Protein content of primary human brain astrocytes co-infected with HIV-1 and SARS-CoV-2 (rows 1–398 of 5576)

Primary human cortical astrocytes were exposed to the macrophage-tropic HIV-1 strain ADA. One week later they were infected with SARS-CoV-2 at a multiplicity of infection of 1 and harvested 24 hours after that. Astrocytes lack CD4, so HIV-1 infection of these cells is restricted. Whole-cell proteins were quantified by TMTpro isobaric-tag mass spectrometry.

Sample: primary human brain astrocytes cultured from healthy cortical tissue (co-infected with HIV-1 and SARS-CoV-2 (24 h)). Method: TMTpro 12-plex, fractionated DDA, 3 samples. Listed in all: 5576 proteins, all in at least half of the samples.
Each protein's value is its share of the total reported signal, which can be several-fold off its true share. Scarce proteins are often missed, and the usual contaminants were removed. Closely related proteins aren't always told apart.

- VIM, Vimentin	3%
- PLEC, Plectin	1.2%
- FLNA, Filamin-A	1.2%
- MYH9, Myosin-9	1.2%
- HSPA5, Endoplasmic reticulum chaperone BiP	1%
- ACTB, Actin, cytoplasmic 1	0.93%
- AHNAK, Neuroblast differentiation-associated protein AHNAK	0.85%
- PDIA3, Protein disulfide-isomerase A3	0.8%
- CALR, Calreticulin	0.8%
- ANXA2, Annexin A2	0.77%
- HSP90B1, Endoplasmin	0.76%
- P4HB, Protein disulfide-isomerase	0.75%
- LMNA, Prelamin-A/C	0.74%
- HSPD1, 60 kDa heat shock protein, mitochondrial	0.64%
- NPM1, Nucleophosmin	0.63%
- CALD1, Caldesmon	0.6%
- FLNB, Filamin-B	0.6%
- FN1, Fibronectin	0.58%
- GAPDH, Glyceraldehyde-3-phosphate dehydrogenase	0.49%
- PDIA4, Protein disulfide-isomerase A4	0.47%
- CKAP4, Cytoskeleton-associated protein 4	0.45%
- ATP5F1A, ATP synthase F(1) complex subunit alpha, mitochondrial	0.45%
- NCL, Nucleolin	0.44%
- SPTAN1, Spectrin alpha chain, non-erythrocytic 1	0.43%
- SOD2, Superoxide dismutase [Mn], mitochondrial	0.41%
- FLNC, Filamin-C	0.39%
- HNRNPU, Heterogeneous nuclear ribonucleoprotein U	0.35%
- ANXA6, Annexin A6	0.34%
- RRBP1, Ribosome-binding protein 1	0.32%
- HNRNPA2B1, Heterogeneous nuclear ribonucleoproteins A2/B1	0.32%
- SPTBN1, Spectrin beta chain, non-erythrocytic 1	0.31%
- KTN1, Kinectin	0.3%
- HSPA9, Stress-70 protein, mitochondrial	0.3%
- PPIB, Peptidyl-prolyl cis-trans isomerase B	0.3%
- HNRNPA1, Heterogeneous nuclear ribonucleoprotein A1	0.29%
- CANX, Calnexin	0.28%
- HNRNPA3, Heterogeneous nuclear ribonucleoprotein A3	0.28%
- ACTN4, Alpha-actinin-4	0.28%
- H4C1, Histone H4	0.27%
- HNRNPC, Heterogeneous nuclear ribonucleoproteins C1/C2	0.27%
- VCL, Vinculin	0.27%
- SERPINH1, Serpin H1	0.27%
- GFAP, Glial fibrillary acidic protein	0.26%
- PKM, Pyruvate kinase PKM	0.26%
- ACTN1, Alpha-actinin-1	0.25%
- PRKDC, DNA-dependent protein kinase catalytic subunit	0.25%
- HNRNPM, Heterogeneous nuclear ribonucleoprotein M	0.25%
- DYNC1H1, Cytoplasmic dynein 1 heavy chain 1	0.25%
- PRKCSH, Glucosidase 2 subunit beta	0.24%
- H1-5, Histone H1.5	0.23%
- MYOF, Myoferlin	0.23%
- PLOD2, Procollagen-lysine,2-oxoglutarate 5-dioxygenase 2	0.23%
- TLN1, Talin-1	0.23%
- RCN1, Reticulocalbin-1	0.22%
- HSPA8, Heat shock cognate 71 kDa protein	0.22%
- IMMT, MICOS complex subunit MIC60	0.22%
- HSPE1, 10 kDa heat shock protein, mitochondrial	0.21%
- ATP5F1B, ATP synthase F(1) complex subunit beta, mitochondrial	0.21%
- TKT, Transketolase	0.21%
- ILF3, Interleukin enhancer-binding factor 3	0.21%
- LRP1, Prolow-density lipoprotein receptor-related protein 1	0.2%
- LMNB2, Lamin-B2	0.2%
- HYOU1, Hypoxia up-regulated protein 1	0.2%
- HSPG2, Basement membrane-specific heparan sulfate proteoglycan core protein	0.2%
- ENO1, Alpha-enolase	0.19%
- RPS19, Small ribosomal subunit protein eS19	0.19%
- PPIA, Peptidyl-prolyl cis-trans isomerase A	0.19%
- RPN1, Dolichyl-diphosphooligosaccharide--protein glycosyltransferase subunit 1	0.18%
- NES, Nestin	0.18%
- MAP1B, Microtubule-associated protein 1B	0.18%
- TPR, Nucleoprotein TPR	0.18%
- VDAC1, Non-selective voltage-gated ion channel VDAC1	0.18%
- CTSD, Cathepsin D	0.18%
- VCP, Transitional endoplasmic reticulum ATPase	0.18%
- HADHA, Trifunctional enzyme subunit alpha, mitochondrial	0.17%
- TNC, Tenascin	0.17%
- ITGB1, Integrin beta-1	0.17%
- TPI1, Triosephosphate isomerase	0.17%
- HSP90AB1, Heat shock protein HSP 90-beta	0.17%
- LMNB1, Lamin-B1	0.17%
- PGK1, Phosphoglycerate kinase 1	0.16%
- ITGAV, Integrin alpha-V	0.16%
- CLTC, Clathrin heavy chain 1	0.16%
- MDH2, Malate dehydrogenase, mitochondrial	0.16%
- IGF2R, Cation-independent mannose-6-phosphate receptor	0.16%
- SSB, Lupus La protein	0.16%
- MYH10, Myosin-10	0.16%
- SVIL, Supervillin	0.16%
- TPM4, Tropomyosin alpha-4 chain	0.16%
- SFPQ, Splicing factor, proline- and glutamine-rich	0.15%
- HK1, Hexokinase-1	0.15%
- LRPPRC, Leucine-rich PPR motif-containing protein, mitochondrial	0.15%
- BCAP31, B-cell receptor-associated protein 31	0.15%
- PHB1, Prohibitin 1	0.15%
- HNRNPK, Heterogeneous nuclear ribonucleoprotein K	0.15%
- HSP90AA1, Heat shock protein HSP 90-alpha	0.15%
- ILF2, Interleukin enhancer-binding factor 2	0.15%
- TALDO1, Transaldolase	0.14%
- EEF2, Elongation factor 2	0.14%
- VDAC2, Non-selective voltage-gated ion channel VDAC2	0.14%
- PHB2, Prohibitin-2	0.14%
- TAGLN, Transgelin	0.14%
- STIP1, Stress-induced-phosphoprotein 1	0.14%
- SLC25A3, Solute carrier family 25 member 3	0.14%
- MACF1, Microtubule-actin cross-linking factor 1, isoforms 1/2/3/4/5	0.14%
- MATR3, Matrin-3	0.14%
- RPL3, Large ribosomal subunit protein uL3	0.13%
- GANAB, Neutral alpha-glucosidase AB	0.13%
- FKBP10, Peptidyl-prolyl cis-trans isomerase FKBP10	0.13%
- ANXA1, Annexin A1	0.13%
- TXNDC5, Thioredoxin domain-containing protein 5	0.13%
- TPM1, Tropomyosin alpha-1 chain	0.13%
- ACO2, Aconitate hydratase, mitochondrial	0.13%
- MAP4, Microtubule-associated protein 4	0.13%
- IQGAP1, Ras GTPase-activating-like protein IQGAP1	0.13%
- TRIM28, Transcription intermediary factor 1-beta	0.13%
- XRCC6, X-ray repair cross-complementing protein 6	0.13%
- HNRNPAB, Heterogeneous nuclear ribonucleoprotein A/B	0.13%
- CALU, Calumenin	0.12%
- P4HA1, Prolyl 4-hydroxylase subunit alpha-1	0.12%
- NONO, Non-POU domain-containing octamer-binding protein	0.12%
- GLG1, Golgi apparatus protein 1	0.12%
- LGALS1, Galectin-1	0.12%
- LDHB, L-lactate dehydrogenase B chain	0.12%
- TUFM, Elongation factor Tu, mitochondrial	0.12%
- GLUD1, Glutamate dehydrogenase 1, mitochondrial	0.12%
- HNRNPD, Heterogeneous nuclear ribonucleoprotein D0	0.12%
- LIMA1, LIM domain and actin-binding protein 1	0.12%
- ATP1A1, Sodium/potassium-transporting ATPase subunit alpha-1	0.12%
- HSD17B4, Peroxisomal multifunctional enzyme type 2	0.12%
- ATP2A2, Sarcoplasmic/endoplasmic reticulum calcium ATPase 2	0.12%
- HDLBP, Vigilin	0.12%
- H2AC20, Histone H2A type 2-C	0.12%
- COL1A1, Collagen alpha-1(I) chain	0.12%
- UBA1, Ubiquitin-like modifier-activating enzyme 1	0.11%
- GOT2, Aspartate aminotransferase, mitochondrial	0.11%
- SND1, Staphylococcal nuclease domain-containing protein 1	0.11%
- CTNNA1, Catenin alpha-1	0.11%
- ECHS1, Enoyl-CoA hydratase, mitochondrial	0.11%
- MSN, Moesin	0.11%
- SYNCRIP, Heterogeneous nuclear ribonucleoprotein Q	0.11%
- RPL6, Large ribosomal subunit protein eL6	0.11%
- RPL5, Large ribosomal subunit protein uL18	0.11%
- UGGT1, UDP-glucose:glycoprotein glucosyltransferase 1	0.11%
- AK3, GTP:AMP phosphotransferase AK3, mitochondrial	0.11%
- CNN1, Calponin-1	0.11%
- RPS3A, Small ribosomal subunit protein eS1	0.11%
- RPS9, Small ribosomal subunit protein uS4	0.11%
- ALDOA, Fructose-bisphosphate aldolase A	0.11%
- TPM3, Tropomyosin alpha-3 chain	0.1%
- RPL4, Large ribosomal subunit protein uL4	0.1%
- RACK1, Small ribosomal subunit protein RACK1	0.1%
- DHX9, ATP-dependent RNA helicase A	0.1%
- RPL10A, Large ribosomal subunit protein uL1	0.1%
- EEF1A1, Elongation factor 1-alpha 1	0.1%
- RTN4, Reticulon-4	0.1%
- PSMD2, 26S proteasome non-ATPase regulatory subunit 2	0.099%
- ATP5PO, ATP synthase peripheral stalk subunit OSCP, mitochondrial	0.099%
- CNN2, Calponin-2	0.098%
- MYO1B, Unconventional myosin-Ib	0.097%
- NME2, Nucleoside diphosphate kinase B	0.097%
- WDR1, WD repeat-containing protein 1	0.096%
- ETFB, Electron transfer flavoprotein subunit beta	0.096%
- SERPINE1, Plasminogen activator inhibitor 1	0.096%
- RAI14, Ankycorbin	0.095%
- ALDH18A1, Delta-1-pyrroline-5-carboxylate synthase	0.095%
- LRRC59, Leucine-rich repeat-containing protein 59	0.094%
- TGFBI, Transforming growth factor-beta-induced protein ig-h3	0.093%
- ASPH, Aspartyl/asparaginyl beta-hydroxylase	0.093%
- PDIA6, Protein disulfide-isomerase A6	0.093%
- VAPA, Vesicle-associated membrane protein-associated protein A	0.093%
- PML, Protein PML	0.092%
- SF3B3, Splicing factor 3B subunit 3	0.092%
- RBMX, RNA-binding motif protein, X chromosome	0.092%
- HNRNPL, Heterogeneous nuclear ribonucleoprotein L	0.092%
- RPS6, Small ribosomal subunit protein eS6	0.092%
- ANXA5, Annexin A5	0.092%
- NUMA1, Nuclear mitotic apparatus protein 1	0.091%
- SYNM, Synemin	0.091%
- CCT8, T-complex protein 1 subunit theta	0.091%
- KPNB1, Importin subunit beta-1	0.091%
- SRSF3, Serine/arginine-rich splicing factor 3	0.09%
- RPS3, Small ribosomal subunit protein uS3	0.09%
- LRPAP1, Alpha-2-macroglobulin receptor-associated protein	0.09%
- RPS2, Small ribosomal subunit protein uS5	0.09%
- CCT5, T-complex protein 1 subunit epsilon	0.089%
- DLD, Dihydrolipoyl dehydrogenase, mitochondrial	0.088%
- RPL19, Large ribosomal subunit protein eL19	0.088%
- DBN1, Drebrin	0.087%
- CD44, CD44 antigen	0.087%
- SF3B2, Splicing factor 3B subunit 2	0.086%
- RPL26, Large ribosomal subunit protein uL24	0.086%
- SHMT2, Serine hydroxymethyltransferase, mitochondrial	0.086%
- PARP1, Poly [ADP-ribose] polymerase 1	0.086%
- PRPF8, Pre-mRNA-processing-splicing factor 8	0.085%
- XRCC5, X-ray repair cross-complementing protein 5	0.085%
- NEXN, Nexilin	0.085%
- HNRNPDL, Heterogeneous nuclear ribonucleoprotein D-like	0.085%
- SF3B1, Splicing factor 3B subunit 1	0.085%
- IDH2, Isocitrate dehydrogenase [NADP], mitochondrial	0.085%
- ERP29, Endoplasmic reticulum resident protein 29	0.084%
- RPS25, Small ribosomal subunit protein eS25	0.084%
- EIF3A, Eukaryotic translation initiation factor 3 subunit A	0.083%
- HADHB, Trifunctional enzyme subunit beta, mitochondrial	0.083%
- RPS11, Small ribosomal subunit protein uS17	0.083%
- YWHAE, 14-3-3 protein epsilon	0.083%
- DDB1, DNA damage-binding protein 1	0.082%
- COX4I1, Cytochrome c oxidase subunit 4 isoform 1, mitochondrial	0.082%
- ITGA3, Integrin alpha-3	0.082%
- FUBP1, Far upstream element-binding protein 1	0.082%
- PFN1, Profilin-1	0.082%
- CS, Citrate synthase, mitochondrial	0.08%
- RPL7, Large ribosomal subunit protein uL30	0.08%
- MYLK, Myosin light chain kinase, smooth muscle	0.08%
- NDUFS1, NADH-ubiquinone oxidoreductase 75 kDa subunit, mitochondrial	0.08%
- TOMM70, Mitochondrial import receptor subunit TOM70	0.079%
- ADAR, Double-stranded RNA-specific adenosine deaminase	0.079%
- CTSB, Cathepsin B	0.079%
- CTTN, Src substrate cortactin	0.079%
- BCLAF1, Bcl-2-associated transcription factor 1	0.078%
- CNN3, Calponin-3	0.078%
- RPL7A, Large ribosomal subunit protein eL8	0.077%
- PRDX3, Thioredoxin-dependent peroxide reductase, mitochondrial	0.077%
- RPS17, Small ribosomal subunit protein eS17	0.077%
- PALLD, Palladin	0.077%
- EZR, Ezrin	0.076%
- SNRNP70, U1 small nuclear ribonucleoprotein 70 kDa	0.076%
- CCT2, T-complex protein 1 subunit beta	0.076%
- LMO7, LIM domain only protein 7	0.076%
- LAMB1, Laminin subunit beta-1	0.076%
- SNRNP200, U5 small nuclear ribonucleoprotein 200 kDa helicase	0.076%
- MRC2, C-type mannose receptor 2	0.075%
- RPL23A, Large ribosomal subunit protein uL23	0.075%
- NNT, NAD(P) transhydrogenase, mitochondrial	0.075%
- BSG, Basigin	0.075%
- EIF4G1, Eukaryotic translation initiation factor 4 gamma 1	0.075%
- MANF, Mesencephalic astrocyte-derived neurotrophic factor	0.075%
- COL1A2, Collagen alpha-2(I) chain	0.074%
- HNRNPUL2, Heterogeneous nuclear ribonucleoprotein U-like protein 2	0.074%
- RPS5, Small ribosomal subunit protein uS7	0.074%
- ACAT1, Acetyl-CoA acetyltransferase, mitochondrial	0.074%
- RPS13, Small ribosomal subunit protein uS15	0.074%
- HNRNPR, Heterogeneous nuclear ribonucleoprotein R	0.074%
- ATP5PD, ATP synthase peripheral stalk subunit d, mitochondrial	0.073%
- TOP1, DNA topoisomerase 1	0.072%
- FH, Fumarate hydratase, mitochondrial	0.072%
- PDLIM4, PDZ and LIM domain protein 4	0.072%
- EIF5A, Eukaryotic translation initiation factor 5A-1	0.072%
- MCAM, Cell surface glycoprotein MUC18	0.071%
- ECE1, Endothelin-converting enzyme 1	0.071%
- APMAP, Adipocyte plasma membrane-associated protein	0.071%
- PLS3, Plastin-3	0.071%
- PRDX1, Peroxiredoxin-1	0.071%
- KHSRP, Far upstream element-binding protein 2	0.071%
- PRDX6, Peroxiredoxin-6	0.07%
- MX1, Interferon-induced GTP-binding protein Mx1	0.07%
- ACADVL, Very long-chain specific acyl-CoA dehydrogenase, mitochondrial	0.07%
- IKBIP, Inhibitor of nuclear factor kappa-B kinase-interacting protein	0.07%
- PDHA1, Pyruvate dehydrogenase E1 component subunit alpha, somatic form, mitochondrial	0.07%
- CAPRIN1, Caprin-1	0.069%
- MVP, Major vault protein	0.069%
- CTNND1, Catenin delta-1	0.069%
- PPP1R12A, Protein phosphatase 1 regulatory subunit 12A	0.069%
- RPL15, Large ribosomal subunit protein eL15	0.068%
- NT5E, 5'-nucleotidase	0.068%
- SDHB, Succinate dehydrogenase [ubiquinone] iron-sulfur subunit, mitochondrial	0.068%
- SCP2, Sterol carrier protein 2	0.068%
- GNS, N-acetylglucosamine-6-sulfatase	0.068%
- ERP44, Endoplasmic reticulum resident protein 44	0.068%
- CCT3, T-complex protein 1 subunit gamma	0.067%
- SF3A1, Splicing factor 3A subunit 1	0.067%
- EPRS1, Bifunctional glutamate/proline--tRNA ligase	0.067%
- CAP1, Adenylyl cyclase-associated protein 1	0.067%
- TAGLN2, Transgelin-2	0.067%
- GOLGB1, Golgin subfamily B member 1	0.067%
- PLOD1, Procollagen-lysine,2-oxoglutarate 5-dioxygenase 1	0.066%
- P4HA2, Prolyl 4-hydroxylase subunit alpha-2	0.066%
- YWHAZ, 14-3-3 protein zeta/delta	0.066%
- CFL1, Cofilin-1	0.066%
- CHCHD3, MICOS complex subunit MIC19	0.066%
- CAVIN1, Caveolae-associated protein 1	0.066%
- TCP1, T-complex protein 1 subunit alpha	0.065%
- LONP1, Lon protease homolog, mitochondrial	0.065%
- TMED10, Transmembrane emp24 domain-containing protein 10	0.065%
- LMAN2, Vesicular integral-membrane protein VIP36	0.064%
- DDX5, Probable ATP-dependent RNA helicase DDX5	0.064%
- LETM1, Mitochondrial proton/calcium exchanger protein	0.064%
- SRSF1, Serine/arginine-rich splicing factor 1	0.064%
- AKAP12, A-kinase anchor protein 12	0.064%
- ACLY, ATP-citrate synthase	0.064%
- FKBP9, Peptidyl-prolyl cis-trans isomerase FKBP9	0.063%
- ALDH4A1, Delta-1-pyrroline-5-carboxylate dehydrogenase, mitochondrial	0.063%
- H2AC6, Histone H2A type 1-C	0.063%
- PSMD11, 26S proteasome non-ATPase regulatory subunit 11	0.063%
- RPL13, Large ribosomal subunit protein eL13	0.063%
- DDOST, Dolichyl-diphosphooligosaccharide--protein glycosyltransferase 48 kDa subunit	0.063%
- HMGB1, High mobility group protein B1	0.063%
- CCT7, T-complex protein 1 subunit eta	0.062%
- THRAP3, Thyroid hormone receptor-associated protein 3	0.062%
- UQCRC2, Cytochrome b-c1 complex subunit 2, mitochondrial	0.062%
- SPARC, SPARC	0.062%
- SDHA, Succinate dehydrogenase [ubiquinone] flavoprotein subunit, mitochondrial	0.062%
- PGAM1, Phosphoglycerate mutase 1	0.062%
- COL18A1, Collagen alpha-1(XVIII) chain	0.062%
- DPYSL3, Dihydropyrimidinase-related protein 3	0.062%
- PITRM1, Presequence protease, mitochondrial	0.062%
- CACNA2D1, Voltage-dependent calcium channel subunit alpha-2/delta-1	0.061%
- CCT4, T-complex protein 1 subunit delta	0.061%
- PRPF40A, Pre-mRNA-processing factor 40 homolog A	0.061%
- SUCLG2, Succinate--CoA ligase [GDP-forming] subunit beta, mitochondrial	0.061%
- SEPTIN9, Septin-9	0.06%
- SERBP1, SERPINE1 mRNA-binding protein 1	0.06%
- COL6A1, Collagen alpha-1(VI) chain	0.06%
- EEF1G, Elongation factor 1-gamma	0.06%
- ANXA4, Annexin A4	0.06%
- ANXA11, Annexin A11	0.06%
- RPL31, Large ribosomal subunit protein eL31	0.059%
- CAV1, Caveolin-1	0.059%
- OPA1, Dynamin-like GTPase OPA1, mitochondrial	0.059%
- PSMD1, 26S proteasome non-ATPase regulatory subunit 1	0.059%
- RAB7A, Ras-related protein Rab-7a	0.059%
- LAMC1, Laminin subunit gamma-1	0.059%
- CCT6A, T-complex protein 1 subunit zeta	0.058%
- MPRIP, Myosin phosphatase Rho-interacting protein	0.058%
- MYO1C, Unconventional myosin-Ic	0.058%
- ACAA2, 3-ketoacyl-CoA thiolase, mitochondrial	0.058%
- PYGB, Glycogen phosphorylase, brain form	0.058%
- DLST, Dihydrolipoyllysine-residue succinyltransferase component of 2-oxoglutarate dehydrogenase complex, mitochondrial	0.057%
- EEF1B2, Elongation factor 1-beta	0.057%
- VDAC3, Non-selective voltage-gated ion channel VDAC3	0.057%
- EFTUD2, 116 kDa U5 small nuclear ribonucleoprotein component	0.057%
- CAND1, Cullin-associated NEDD8-dissociated protein 1	0.057%
- SLC25A24, Mitochondrial adenyl nucleotide antiporter SLC25A24	0.057%
- ALDH1B1, Aldehyde dehydrogenase X, mitochondrial	0.057%
- ATP5F1C, ATP synthase F(1) complex subunit gamma, mitochondrial	0.057%
- RPL8, Large ribosomal subunit protein uL2	0.057%
- TMEM43, Transmembrane protein 43	0.057%
- HSPA4, Heat shock 70 kDa protein 4	0.057%
- AK2, Adenylate kinase 2, mitochondrial	0.056%
- MACROH2A1, Core histone macro-H2A.1	0.056%
- RPL12, Large ribosomal subunit protein uL11	0.056%
- AHNAK2, Protein AHNAK2	0.056%
- HMGA1, High mobility group protein HMG-I/HMG-Y	0.056%
- ESYT1, Extended synaptotagmin-1	0.056%
- LMAN1, Protein ERGIC-53	0.056%
- HEXB, Beta-hexosaminidase subunit beta	0.056%
- MYL6, Myosin light polypeptide 6	0.055%
- AFG3L2, Mitochondrial inner membrane m-AAA protease component AFG3L2	0.055%
- IARS2, Isoleucine--tRNA ligase, mitochondrial	0.055%
- ALDH7A1, Alpha-aminoadipic semialdehyde dehydrogenase	0.055%
- SCARB2, Lysosome membrane protein 2	0.055%
- DDX1, ATP-dependent RNA helicase DDX1	0.054%
- SRRT, Serrate RNA effector molecule homolog	0.054%
- ALCAM, CD166 antigen	0.054%
- ECH1, Delta(3,5)-Delta(2,4)-dienoyl-CoA isomerase, mitochondrial	0.054%
- RPS18, Small ribosomal subunit protein uS13	0.054%
- ATP6V1A, V-type proton ATPase catalytic subunit A	0.054%
- CYB5R3, NADH-cytochrome b5 reductase 3	0.054%
- SLC25A5, ADP/ATP translocase 2	0.054%
- LAMP1, Lysosome-associated membrane glycoprotein 1	0.053%
- SLC3A2, Amino acid transporter heavy chain SLC3A2	0.053%
- PRDX4, Peroxiredoxin-4	0.053%
- PTBP1, Polypyrimidine tract-binding protein 1	0.053%
- DHX15, ATP-dependent RNA helicase DHX15	0.053%
- DDX17, Probable ATP-dependent RNA helicase DDX17	0.053%
- IDH3A, Isocitrate dehydrogenase [NAD] subunit alpha, mitochondrial	0.053%
- PA2G4, Proliferation-associated protein 2G4	0.053%
- ITGA2, Integrin alpha-2	0.052%
- RPL23, Large ribosomal subunit protein uL14	0.052%
- FASN, Fatty acid synthase	0.052%
- RPS7, Small ribosomal subunit protein eS7	0.052%
- S100A10, Protein S100-A10	0.052%
- ITGB3, Integrin beta-3	0.052%
- RPS4X, Small ribosomal subunit protein eS4, X isoform	0.052%
- HP1BP3, Heterochromatin protein 1-binding protein 3	0.052%
- ERAP1, Endoplasmic reticulum aminopeptidase 1	0.052%
- P3H1, Prolyl 3-hydroxylase 1	0.051%
- TFRC, Transferrin receptor protein 1	0.051%
- MACROH2A2, Core histone macro-H2A.2	0.051%
- RPL28, Large ribosomal subunit protein eL28	0.051%
- HDGF, Hepatoma-derived growth factor	0.051%
- RANBP2, E3 SUMO-protein ligase RanBP2	0.051%
- NCAM1, Neural cell adhesion molecule 1	0.051%
- HSPA1B, Heat shock 70 kDa protein 1B	0.051%
- RPS16, Small ribosomal subunit protein uS9	0.051%
- ALDH2, Aldehyde dehydrogenase, mitochondrial	0.051%
- CTNNB1, Catenin beta-1	0.051%
- PSMC3, 26S proteasome regulatory subunit 6A	0.051%
- PARK7, Parkinson disease protein 7	0.05%
- ERO1A, ERO1-like protein alpha	0.05%
- ATL3, Atlastin-3	0.05%
- PRMT1, Protein arginine N-methyltransferase 1	0.05%
- MOGS, Mannosyl-oligosaccharide glucosidase	0.05%
- RPS10, Small ribosomal subunit protein eS10	0.05%
- FKBP3, Peptidyl-prolyl cis-trans isomerase FKBP3	0.05%
- ATP1B1, Sodium/potassium-transporting ATPase subunit beta-1	0.05%
- FBN1, Fibrillin-1	0.05%
- PXDN, Peroxidasin homolog	0.05%

Vimentin leads the list, and the astrocyte intermediate filament GFAP is also among the abundant proteins. ER chaperones, nucleolar proteins (nucleophosmin, nucleolin) and histones H4 and H1.5 rank high as well.